## Sarcoglycan delta (SGCD) in Bos taurus

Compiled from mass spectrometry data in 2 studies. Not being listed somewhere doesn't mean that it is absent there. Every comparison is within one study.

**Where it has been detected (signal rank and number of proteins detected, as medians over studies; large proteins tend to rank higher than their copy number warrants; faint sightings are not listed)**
myoblasts [rank 1900 of 4800 (1 study)]

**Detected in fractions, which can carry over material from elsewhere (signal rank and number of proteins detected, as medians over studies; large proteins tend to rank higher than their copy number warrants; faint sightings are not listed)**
heart, mitochondria [rank 300 of 3500 (1 study)]

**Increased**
conventional differentiation medium vs undifferentiated myoblasts in myoblast medium, in primary bovine myoblast lines derived from skeletal muscle and expanded in culture: 1.7-fold (n=2)